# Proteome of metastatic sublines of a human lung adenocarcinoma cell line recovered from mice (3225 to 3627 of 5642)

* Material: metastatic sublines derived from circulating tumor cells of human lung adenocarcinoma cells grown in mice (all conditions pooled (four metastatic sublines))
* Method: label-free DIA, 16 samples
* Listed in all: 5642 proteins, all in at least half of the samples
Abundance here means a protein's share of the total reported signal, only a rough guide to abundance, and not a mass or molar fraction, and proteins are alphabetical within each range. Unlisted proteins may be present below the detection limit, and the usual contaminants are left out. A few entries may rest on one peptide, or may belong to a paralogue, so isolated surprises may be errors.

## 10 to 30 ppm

* AAAS
* AACS
* AAMP
* AARS1
* ACOX1
* AIMP1
* ALDH7A1
* AP1B1
* ARF5
* ARL6IP6
* ARRB2
* ASMTL
* ATAD3B
* ATPAF2
* BDH1
* BLTP1
* BOLA1
* BST2
* BUD23
* C1D
* C1orf122
* CACTIN
* CASP3
* CCDC43
* CCNA2
* CCNH
* CDC42BPG
* CHCHD2
* CHD3
* CHD7
* CHMP5
* CLPTM1
* CLTB
* CMTM7
* COG3
* COG7
* COL7A1
* COQ8B
* CRELD1
* CSTB
* CTNNBL1
* CTU1
* CYRIB
* DAP
* DCDC2
* DOHH
* DTL
* ELOA
* EMC9
* ESCO2
* FAM120C
* FOXP4
* GAMT
* GANAB
* GCA
* GEMIN4
* GEMIN6
* GFPT2
* GID8
* GPAA1
* GPATCH8
* GRB2
* GSDMD
* H2BC5
* HECTD3
* HIKESHI
* HJURP
* HPF1
* INIP
* INTS14
* IRS1
* ISCA1
* KCTD5
* LGALS8
* LMF2
* LMO7
* LTV1
* LYRM2
* MAD2L1
* MAN2A1
* MAPK9
* MAPRE3
* MASTL
* MED1
* MED27
* MGAT1
* MIS18A
* MON2
* MPDZ
* MTA1
* NAA20
* NCAPD3
* NDE1
* NKAP
* NOP2
* OARD1
* ORC3
* ORMDL3
* OSBPL11
* PAK6
* PBXIP1
* PDCD7
* PDCL3
* PECR
* PNKP
* PPIL3
* PRR12
* PRRC1
* PRRC2A
* PTGR3
* PTP4A1
* PTX3
* RAB11FIP5
* RAB5B
* RABEP1
* RABGGTB
* RAC3
* RAD23A
* RARS2
* RBBP5
* RBM26
* RCE1
* RECQL5
* RFC2
* RNASET2
* RNPS1
* RPRD1A
* RPUSD2
* RSU1
* S1PR3
* SCRN1
* SEC24A
* SIAE
* SKP1
* SLC12A7
* SLC25A36/SLC25A33
* SLC5A6
* SPINT2
* STX6
* SYNRG
* SYVN1
* SZRD1
* TACC2
* TEX264
* TFG
* TIMP1
* TMEM165
* TMEM201
* TMEM9
* TRIM47
* TRMT61B
* UBA3
* UBE2L6
* UBFD1
* UHRF2
* USP13
* VAMP2
* VMA22
* VPS11
* WASHC4
* WASHC5
* YEATS2
* YIPF6
* YJU2
* ZBTB7A
* ZC3H8
* ZC3HAV1L
* ZFAND6
* ZKSCAN1
* ZNF106
* ZNF217
* ZNF740

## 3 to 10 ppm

* AASDHPPT
* ABCB10
* ABCB7
* ABR
* ACP2
* ADO
* AFF4
* ALAS1
* ALKBH1
* AMDHD2
* AP1G2
* AP2B1
* ARID3A
* ARLN
* ARRDC1
* ATN1
* BANP
* BCKDHA
* BRD1
* C15orf40
* C5orf24
* CAB39
* CARS1
* CCDC93
* CCDC97
* CD320
* CD9
* CDK5RAP3
* CDYL
* CEBPB
* CEBPD
* CHM
* CLK2
* COMMD6
* COMMD9
* COQ5
* COQ6
* CP
* CRELD2
* CTTNBP2NL
* CYTH3/CYTH2
* DAG1
* DBR1
* DCAF8
* DDX19A
* DDX49
* DIAPH2
* DVL2
* ECSIT
* EEF1E1
* EIF4ENIF1
* ELMOD2
* ENTPD6
* EPS8L2
* EVA1A
* EXOC4
* FAM120A
* FARSA
* FASTKD2
* FBRSL1
* FBXL6
* FERMT1
* FKBP15
* FKBP7
* FPGS
* FSAF1
* FYCO1
* GABPB1
* GALC
* GALE
* GCDH
* GCLM
* GDI2
* GNA13
* GNL1
* GOLM2
* GOLT1B
* GPC6
* GTF2H3
* GUSB
* GYG1
* HACD2
* HACL1
* HADH
* HDHD2
* HIRIP3
* HMGN4
* HSBP1
* IKBKG
* INPP5A
* INTS11
* IPO8
* IQGAP3
* KCMF1
* KDM1B
* KIF23
* KTN1
* LIG3
* LPGAT1
* LRIF1
* LRRFIP2
* MAEL
* MAP7D2
* MARK3
* MCM3AP
* MED12
* MED19
* MED21
* MED29
* MED30
* MED8
* MED9
* MEN1
* MID1
* MMP14
* MPHOSPH8
* MRTFA
* MSTO1
* MT-ATP6
* MTAP
* MTCL1
* MTF2
* MTG1
* MYL1/MYL3
* NABP2
* NAT14
* NBDY
* NCAPH2
* NCOA6
* NELFB
* NIPSNAP3A
* NME1
* NMT1
* NOLC1
* NOTCH2
* NPAT
* NRIP1
* NT5C3A
* NUB1
* NUCKS1
* NUDCD3
* NUDT1
* OBSL1
* OPA3
* OSGEPL1
* P3H4
* PARS2
* PEX5
* PHLDA2
* PHLDB2
* PIGT
* PISD
* PITPNM1
* PLEKHA1
* PLK1
* PLP2
* PNKD
* POLE2
* POMP
* PRKCD
* PRMT6
* PTPN6
* PUS3
* QPCTL
* RAMAC
* RBKS
* RDH13
* REEP4
* RFC4
* RNF5
* RPS6KB1
* RRAGC
* RUNX2
* S100A13
* SBF1
* SCAMP1
* SCFD2
* SEC22A
* SELENON
* SEPTIN9
* SFXN2
* SGF29
* SH2D4A
* SH3GL1
* SINHCAF
* SLC35F6
* SLC38A10
* SOX9
* SP1
* SPAG1
* SPDL1
* STIM2
* STK39
* TAF12
* TAF1D
* TBC1D23
* TES
* TEX14
* TLE1
* TMED5
* TMEM63A
* TNIP1
* TPRKB
* TRMT2A
* TSEN15
* TTC9C
* TTF1
* UAP1
* UBA6
* UBAP2L
* UBE2Z
* UGP2
* UQCC6
* UQCR11
* UTP14A
* UTP23
* VANGL1
* VPS37C
* WDR48
* WDR83
* XPA
* YIPF4
* YTHDC2
* ZBTB21
* ZBTB33
* ZBTB9
* ZCCHC9
* ZCRB1
* ZFC3H1
* ZFP91
* ZNF143